Glutamate receptor ionotropic, NMDA 2B (GRIN2B) in Homo sapiens [Q13224]

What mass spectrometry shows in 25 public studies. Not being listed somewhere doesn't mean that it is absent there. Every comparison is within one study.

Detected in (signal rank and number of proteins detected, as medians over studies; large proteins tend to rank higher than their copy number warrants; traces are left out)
amniotic fluid  rank 600 of 1800 (1 study)
CA1 region of hippocampus  rank 1100 of 5300 (1 study)
prefrontal cortex  rank 1400 of 8500 (1 study)
premotor cortex  rank 1200 of 3700 (1 study)
hippocampus  rank 1300 of 4100 (4 studies, 1000 to 1700)
entorhinal cortex  rank 1600 of 4800 (1 study)
perirhinal cortex  rank 1700 of 4900 (1 study)
hTERT RPE-1 cells  rank 1500 of 3800 (1 study)
temporal cortex  rank 1700 of 4800 (2 studies, 1700 to 1800)
cerebral cortex  rank 2000 of 5500 (4 studies, 1300 to 4500)
white matter  rank 2400 of 6900 (1 study)
dentate gyrus  rank 2700 of 4900 (1 study)
frontal cortex  rank 3100 of 5100 (2 studies, 1900 to 4400)
hippocampal graft (Homo sapiens with Mus musculus)  rank 5000 of 7600 (1 study)

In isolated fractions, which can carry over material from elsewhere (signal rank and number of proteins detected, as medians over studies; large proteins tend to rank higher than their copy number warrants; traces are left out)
brain, sarkosyl-insoluble fraction  rank 370 of 2500 (1 study)
angular gyrus, sarkosyl-insoluble fraction  rank 830 of 7500 (1 study)
T47D cells, mitochondria  rank 540 of 2100 (1 study)
cerebral cortex, synaptoneurosomes  rank 1100 of 5400 (1 study)

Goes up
10-week cortical organoids differentiated from human induced pluripotent stem cells vs human induced pluripotent stem cells (UCLiOO017-A-1 line) | cortical organoids (IDMA medium) vs undifferentiated iPSCs | quantified only in IDMA organoid (n=3)
10-week cortical organoids differentiated from human induced pluripotent stem cells vs human induced pluripotent stem cells (UCLiOO017-A-1 line) | cortical organoids (BrainPhys medium) vs undifferentiated iPSCs | quantified only in BrainPhys organoid (n=3)
intact dorsal forebrain-enriched telencephalic organoids grown from human H9 embryonic stem cells | day 90 vs day 60 | 1.3x (n=3)

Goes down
human hiPSC-derived Ngn2-induced neurons vs human hiPSCs | Ngn2-induced neurons (18 days) vs hiPSCs | 2.8x (n=2)

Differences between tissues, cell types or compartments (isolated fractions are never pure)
extracellular vesicles isolated by density gradient from postmortem brain tissue of individuals with Alzheimer's disease | density fraction 4 (endo-lysosomal-enriched EVs) vs fraction 1 (plasma membrane-enriched EVs) | 1.6x lower (n=8)
extracellular vesicles isolated by density gradient from postmortem brain tissue of individuals with Alzheimer's disease | density fraction 7 (mitochondria-enriched EVs) vs fraction 4 (endo-lysosomal-enriched EVs) | 1.5x higher (n=8)